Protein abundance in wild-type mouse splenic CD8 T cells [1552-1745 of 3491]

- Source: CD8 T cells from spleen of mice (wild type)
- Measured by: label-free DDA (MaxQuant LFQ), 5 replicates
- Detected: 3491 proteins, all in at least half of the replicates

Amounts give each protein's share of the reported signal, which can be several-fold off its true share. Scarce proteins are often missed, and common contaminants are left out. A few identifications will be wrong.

- Hsd17b12 – Very-long-chain 3-oxoacyl-CoA reductase [O70503]; 66 ppm
- Cdc40 – Pre-mRNA-processing factor 17 [Q9DC48]; 65 ppm
- Arhgef18 – Rho guanine nucleotide exchange factor 18 [Q6P9R4]; 65 ppm
- Ppp1r18 – Phostensin [Q8BQ30]; 65 ppm
- Nploc4 – Nuclear protein localization protein 4 homolog [P60670]; 65 ppm
- Ankfy1 – Rabankyrin-5 [Q810B6]; 65 ppm
- Uba3 – NEDD8-activating enzyme E1 catalytic subunit [Q8C878]; 65 ppm
- Itgb7 – Integrin beta-7 [P26011]; 65 ppm
- Akt2 – RAC-beta serine/threonine-protein kinase [Q60823]; 65 ppm
- Picalm – Phosphatidylinositol-binding clathrin assembly protein [Q7M6Y3]; 65 ppm
- Tbc1d10c – Carabin [Q8C9V1]; 65 ppm
- Dhx38 – DEAH (Asp-Glu-Ala-His) box polypeptide 38 [Q80X98]; 65 ppm
- Ppig – Peptidyl-prolyl cis-trans isomerase G [A2AR02]; 65 ppm
- Brix1 – Ribosome biogenesis protein BRX1 homolog [Q9DCA5]; 65 ppm
- Ilkap – Integrin-linked kinase-associated serine/threonine phosphatase 2C [Q8R0F6]; 65 ppm
- Pgp – Glycerol-3-phosphate phosphatase [Q8CHP8]; 65 ppm
- Znf638 – Zinc finger protein 638 [Q61464]; 65 ppm
- Dus3l – tRNA-dihydrouridine(47) synthase [NAD(P)(+)]-like [Q91XI1]; 65 ppm
- Ppme1 – Protein phosphatase methylesterase 1 [Q8BVQ5]; 64 ppm
- Hm13 – Signal peptide peptidase [Q9D8V0]; 64 ppm
- Gm5409 – Try10-like trypsinogen [Q7M754]; 64 ppm
- Gnai3 – Guanine nucleotide-binding protein G(i) subunit alpha-3 [Q9DC51]; 64 ppm
- Utp15 – U3 small nucleolar RNA-associated protein 15 homolog [Q8C7V3]; 64 ppm
- Acot7 – Cytosolic acyl coenzyme A thioester hydrolase [Q91V12]; 64 ppm
- Hsd11b1 – 11-beta-hydroxysteroid dehydrogenase 1 [P50172]; 64 ppm
- Irak4 – Interleukin-1 receptor-associated kinase 4 [Q8R4K2]; 64 ppm
- Mob4 – MOB-like protein phocein [Q6PEB6]; 64 ppm
- Cd48 – CD48 antigen [P18181]; 63 ppm
- Epb41 – Protein 4.1 [P48193]; 63 ppm
- Armc10 – Armadillo repeat-containing protein 10 [Q9D0L7]; 63 ppm
- Nfatc2ip – NFATC2-interacting protein [O09130]; 63 ppm
- Herc4 – Probable E3 ubiquitin-protein ligase HERC4 [Q6PAV2]; 63 ppm
- Ppil4 – Peptidyl-prolyl cis-trans isomerase-like 4 [Q9CXG3]; 63 ppm
- Banf1 – Barrier-to-autointegration factor [O54962]; 63 ppm
- Adgre5 – Adhesion G protein-coupled receptor E5 [Q9Z0M6]; 63 ppm
- Atp5mf – ATP synthase F(0) complex subunit f, mitochondrial [P56135]; 63 ppm
- Lsm3 – U6 snRNA-associated Sm-like protein LSm3 [P62311]; 63 ppm
- Tbl1xr1 – F-box-like/WD repeat-containing protein TBL1XR1 [Q8BHJ5]; 63 ppm
- Gfus – GDP-L-fucose synthase [P23591]; 63 ppm
- Slc44a2 – Choline transporter-like protein 2 [Q8BY89]; 62 ppm
- Lsm4 – U6 snRNA-associated Sm-like protein LSm4 [Q9QXA5]; 62 ppm
- Naxe – NAD(P)H-hydrate epimerase [Q8K4Z3]; 62 ppm
- Ptpa – Serine/threonine-protein phosphatase 2A activator [P58389]; 62 ppm
- Exosc1 – Exosome complex component CSL4 [Q9DAA6]; 62 ppm
- Usp24 – Ubiquitin carboxyl-terminal hydrolase 24 [B1AY13]; 62 ppm
- Ash2l – Set1/Ash2 histone methyltransferase complex subunit ASH2 [Q91X20]; 62 ppm
- Nipsnap3b – Protein NipSnap homolog 3B [Q9CQE1]; 62 ppm
- Faah – Fatty-acid amide hydrolase 1 [O08914]; 62 ppm
- Rbm17 – Splicing factor 45 [Q8JZX4]; 62 ppm
- Phf3 – PHD finger protein 3 [B2RQG2]; 62 ppm
- Zmpste24 – CAAX prenyl protease 1 homolog [Q80W54]; 62 ppm
- Zfr – Zinc finger RNA-binding protein [O88532]; 62 ppm
- Map4k1 – Mitogen-activated protein kinase kinase kinase kinase 1 [P70218]; 62 ppm
- Papola – Poly(A) polymerase alpha [Q61183]; 62 ppm
- Ddx52 – Probable ATP-dependent RNA helicase DDX52 [Q8K301]; 62 ppm
- Cwc15 – Spliceosome-associated protein CWC15 homolog [Q9JHS9]; 62 ppm
- Ndufv2 – NADH dehydrogenase [ubiquinone] flavoprotein 2, mitochondrial [Q9D6J6]; 61 ppm
- Pcif1 – mRNA (2'-O-methyladenosine-N(6)-)-methyltransferase [P59114]; 61 ppm
- Ctsz – Cathepsin Z [Q9WUU7]; 61 ppm
- Lims1 – LIM and senescent cell antigen-like-containing domain protein [A8CVP1]; 61 ppm
- Htatsf1 – 17S U2 SnRNP complex component HTATSF1 [Q8BGC0]; 61 ppm
- Glrx – Glutaredoxin-1 [Q9QUH0]; 61 ppm
- Il4i1 – L-amino-acid oxidase [O09046]; 61 ppm
- Ndufa6 – NADH dehydrogenase [ubiquinone] 1 alpha subcomplex subunit 6 [Q9CQZ5]; 61 ppm
- Gak – Cyclin-G-associated kinase [Q99KY4]; 61 ppm
- Vps29 – Vacuolar protein sorting-associated protein 29 [Q9QZ88]; 61 ppm
- Gtf2f2 – General transcription factor IIF subunit 2 [Q8R0A0]; 61 ppm
- Akr7a2 – Aflatoxin B1 aldehyde reductase member 2 [Q8CG76]; 60 ppm
- Ets1 – Protein C-ets-1 [P27577]; 60 ppm
- Scaf8 – SR-related and CTD-associated factor 8 [Q6DID3]; 60 ppm
- Hdac2 – Histone deacetylase 2 [P70288]; 60 ppm
- Dhrs1 – Dehydrogenase/reductase SDR family member 1 [Q99L04]; 60 ppm
- Nck1 – SH2/SH3 adapter protein Nck1 [Q99M51]; 60 ppm
- Rap2b – Ras-related protein Rap-2b [P61226]; 60 ppm
- Anxa7 – Annexin A7 [Q07076]; 60 ppm
- Nup37 – Nucleoporin Nup37 [Q9CWU9]; 60 ppm
- Stat5b – Signal transducer and activator of transcription 5B [P42232]; 60 ppm
- Ubr4 – E3 ubiquitin-protein ligase UBR4 [A2AN08]; 60 ppm
- Wdr18 – WD repeat-containing protein 18 [Q4VBE8]; 59 ppm
- As3mt – Arsenite methyltransferase [Q91WU5]; 59 ppm
- Cd2ap – CD2-associated protein [Q9JLQ0]; 59 ppm
- Agap2 – Arf-GAP with GTPase, ANK repeat and PH domain-containing protein 2 [Q3UHD9]; 59 ppm
- Rbm12 – RNA-binding protein 12 [Q8R4X3]; 59 ppm
- Eif3m – Eukaryotic translation initiation factor 3 subunit M [Q99JX4]; 59 ppm
- Ppil1 – Peptidyl-prolyl cis-trans isomerase-like 1 [Q9D0W5]; 59 ppm
- Pstpip1 – Proline-serine-threonine phosphatase-interacting protein 1 [P97814]; 59 ppm
- Cdk13 – Cyclin-dependent kinase 13 [Q69ZA1]; 59 ppm
- Sf3b6 – Splicing factor 3B subunit 6 [P59708]; 59 ppm
- Bysl – Bystin [O54825]; 58 ppm
- Ppp2r5a – Serine/threonine-protein phosphatase 2A 56 kDa regulatory subunit alpha isoform [Q6PD03]; 58 ppm
- Ndufa8 – NADH dehydrogenase [ubiquinone] 1 alpha subcomplex subunit 8 [Q9DCJ5]; 58 ppm
- Ints7 – Integrator complex subunit 7 [Q7TQK1]; 58 ppm
- Eif3k – Eukaryotic translation initiation factor 3 subunit K [Q9DBZ5]; 58 ppm
- Cstf1 – Cleavage stimulation factor subunit 1 [Q99LC2]; 58 ppm
- Ctnnbl1 – Beta-catenin-like protein 1 [Q9CWL8]; 58 ppm
- Ifit1 – Antiviral innate immune response effector IFIT1 [Q64282]; 58 ppm
- Arfgap2 – ADP-ribosylation factor GTPase-activating protein 2 [Q99K28]; 57 ppm
- Ppif – Peptidyl-prolyl cis-trans isomerase F, mitochondrial [Q99KR7]; 57 ppm
- Isoc2a – Isochorismatase domain-containing protein 2A [P85094]; 57 ppm
- Dcaf13 – DDB1- and CUL4-associated factor 13 [Q6PAC3]; 57 ppm
- Rbbp5 – Retinoblastoma-binding protein 5 [Q8BX09]; 57 ppm
- Atp6v0c – V-type proton ATPase 16 kDa proteolipid subunit c [P63082]; 57 ppm
- Nup43 – Nucleoporin Nup43 [P59235]; 57 ppm
- Tm9sf3 – Transmembrane 9 superfamily member 3 [Q9ET30]; 57 ppm
- Dguok – Deoxyguanosine kinase, mitochondrial [Q9QX60]; 57 ppm
- Rapgef6 – Rap guanine nucleotide exchange factor (GEF) 6 [Q5NCJ1]; 56 ppm
- Pgam5 – Serine/threonine-protein phosphatase PGAM5, mitochondrial [Q8BX10]; 56 ppm
- Drg2 – Developmentally-regulated GTP-binding protein 2 [Q9QXB9]; 56 ppm
- Tsfm – Elongation factor Ts, mitochondrial [Q9CZR8]; 56 ppm
- Nudt16l1 – Tudor-interacting repair regulator protein [Q8VHN8]; 56 ppm
- Rprd1b – Regulation of nuclear pre-mRNA domain-containing protein 1B [Q9CSU0]; 56 ppm
- Cpox – Oxygen-dependent coproporphyrinogen-III oxidase, mitochondrial [P36552]; 56 ppm
- Cherp – Calcium homeostasis endoplasmic reticulum protein [Q8CGZ0]; 56 ppm
- Skap1 – Src kinase-associated phosphoprotein 1 [Q3UUV5]; 56 ppm
- Atxn2l – Ataxin-2-like protein [Q7TQH0]; 56 ppm
- Exosc4 – Exosome complex component RRP41 [Q921I9]; 55 ppm
- Arglu1 – Arginine and glutamate-rich protein 1 [Q3UL36]; 55 ppm
- Pnpt1 – Polyribonucleotide nucleotidyltransferase 1, mitochondrial [Q8K1R3]; 55 ppm
- Madd – MAP kinase-activating death domain protein [A2AGQ3]; 55 ppm
- Krr1 – KRR1 small subunit processome component homolog [Q8BGA5]; 55 ppm
- Gm12250 – Interferon-gamma-inducible GTPase 10 [Q0GUM3]; 55 ppm
- Adprs – ADP-ribosylhydrolase ARH3 [Q8CG72]; 55 ppm
- Brd2 – Bromodomain-containing protein 2 [Q7JJ13]; 55 ppm
- Gps1 – COP9 signalosome complex subunit 1 [Q99LD4]; 55 ppm
- Rprd2 – Regulation of nuclear pre-mRNA domain-containing protein 2 [Q6NXI6]; 55 ppm
- Thumpd3 – tRNA (guanine(6)-N(2))-methyltransferase THUMP3 [P97770]; 55 ppm
- Bud31 – Protein BUD31 homolog [Q6PGH1]; 55 ppm
- Skp1 – S-phase kinase-associated protein 1 [Q9WTX5]; 55 ppm
- Kdm1a – Lysine-specific histone demethylase 1A [Q6ZQ88]; 55 ppm
- Hmgn5 – High mobility group nucleosome-binding domain-containing protein 5 [Q9JL35]; 55 ppm
- Cops2 – COP9 signalosome complex subunit 2 [P61202]; 55 ppm
- M6pr – Cation-dependent mannose-6-phosphate receptor [P24668]; 55 ppm
- Hmga1 – High mobility group protein HMG-I/HMG-Y [P17095]; 55 ppm
- Diaph1 – Protein diaphanous homolog 1 [O08808]; 55 ppm
- Ssr1 – Translocon-associated protein subunit alpha [Q9CY50]; 55 ppm
- Hmgn2 – Non-histone chromosomal protein HMG-17 [P09602]; 55 ppm
- Selenoh – Selenoprotein H [Q3UQA7]; 54 ppm
- Nras/Hras – GTPase NRas [P08556]; 54 ppm
- Dennd2d – DENN domain-containing protein 2D [Q91VV4]; 54 ppm
- Lsm6 – U6 snRNA-associated Sm-like protein LSm6 [P62313]; 54 ppm
- Vac14 – Protein VAC14 homolog [Q80WQ2]; 54 ppm
- Skic2 – Superkiller complex protein 2 [Q6NZR5]; 54 ppm
- Plbd1 – Phospholipase B-like 1 [Q8VCI0]; 54 ppm
- Itpa – Inosine triphosphate pyrophosphatase [Q9D892]; 54 ppm
- Lsm14a – Protein LSM14 homolog A [Q8K2F8]; 54 ppm
- Cwf19l1 – CWF19-like protein 1 [Q8CI33]; 54 ppm
- Gnas – Guanine nucleotide-binding protein G(s) subunit alpha isoforms short [P63094]; 54 ppm
- Csde1 – Cold shock domain-containing protein E1 [Q91W50]; 54 ppm
- Iws1 – Protein IWS1 homolog [Q8C1D8]; 54 ppm
- H1-0 – Histone H1.0 [P10922]; 54 ppm
- Pus1 – Pseudouridylate synthase 1 homolog [Q9WU56]; 53 ppm
- Mpst – 3-mercaptopyruvate sulfurtransferase [Q99J99]; 53 ppm
- Idh1 – Isocitrate dehydrogenase [NADP] cytoplasmic [O88844]; 53 ppm
- Atg3 – Ubiquitin-like-conjugating enzyme ATG3 [Q9CPX6]; 53 ppm
- Sipa1 – Signal-induced proliferation-associated protein 1 [P46062]; 53 ppm
- Ythdf3 – YTH domain-containing family protein 3 [Q8BYK6]; 53 ppm
- Kif2a – Kinesin-like protein KIF2A [P28740]; 53 ppm
- Snx3 – Sorting nexin-3 [O70492]; 53 ppm
- Rap1a – Ras-related protein Rap-1A [P62835]; 53 ppm
- Ccdc88b – Coiled-coil domain-containing protein 88B [Q4QRL3]; 53 ppm
- Dgkz – Diacylglycerol kinase zeta [Q80UP3]; 53 ppm
- Lrba – Lipopolysaccharide-responsive and beige-like anchor protein [Q9ESE1]; 53 ppm
- Rgs10 – Regulator of G-protein signaling 10 [Q9CQE5]; 53 ppm
- Ca1 – Carbonic anhydrase 1 [P13634]; 53 ppm
- Sbno1 – Protein strawberry notch homolog 1 [Q689Z5]; 52 ppm
- Rnf114 – E3 ubiquitin-protein ligase RNF114 [Q9ET26]; 52 ppm
- Casp3 – Caspase-3 [P70677]; 52 ppm
- Dnaja3 – DnaJ homolog subfamily A member 3, mitochondrial [Q99M87]; 52 ppm
- Pycr2 – Pyrroline-5-carboxylate reductase 2 [Q922Q4]; 52 ppm
- Nipbl – Nipped-B-like protein [Q6KCD5]; 52 ppm
- Nek7 – Serine/threonine-protein kinase Nek7 [Q9ES74]; 52 ppm
- Ptgr3 – Prostaglandin reductase-3 [Q8BGC4]; 52 ppm
- Pld4 – 5'-3' exonuclease PLD4 [Q8BG07]; 51 ppm
- Nt5dc1 – 5'-nucleotidase domain-containing protein 1 [Q8C5P5]; 51 ppm
- Cd3g – T-cell surface glycoprotein CD3 gamma chain [P11942]; 51 ppm
- Cpt2 – Carnitine O-palmitoyltransferase 2, mitochondrial [P52825]; 51 ppm
- Arhgap9 – Rho GTPase-activating protein 9 [Q78T58]; 51 ppm
- Foxk1 – Forkhead box protein K1 [P42128]; 51 ppm
- Top2a – DNA topoisomerase 2-alpha [Q01320]; 51 ppm
- Apobec3 – DNA dC->dU-editing enzyme APOBEC-3 [Q99J72]; 51 ppm
- Senp7 – Sentrin-specific protease 7 [Q8BUH8]; 51 ppm
- Crot – Peroxisomal carnitine O-octanoyltransferase [Q9DC50]; 51 ppm
- Fryl – FRY-like transcription coactivator [F8VQ05]; 51 ppm
- Wdr75 – WD repeat-containing protein 75 [Q3U821]; 51 ppm
- Plpbp – Pyridoxal phosphate homeostasis protein [Q9Z2Y8]; 51 ppm
- Sh3bgrl – Adapter Sh3bgrl [Q9JJU8]; 51 ppm
- Usp4 – Ubiquitin carboxyl-terminal hydrolase 4 [P35123]; 51 ppm
- Plin3 – Perilipin-3 [Q9DBG5]; 51 ppm
- Pqbp1 – Polyglutamine-binding protein 1 [Q91VJ5]; 51 ppm
- Serpinb6b – NK13 [O08804]; 51 ppm
- Rock1 – Rho-associated protein kinase 1 [P70335]; 51 ppm
- Tbca – Tubulin-specific chaperone A [P48428]; 51 ppm
- Hdgfl2 – Hepatoma-derived growth factor-related protein 2 [Q3UMU9]; 51 ppm
- Tm9sf2 – Transmembrane 9 superfamily member 2 [P58021]; 50 ppm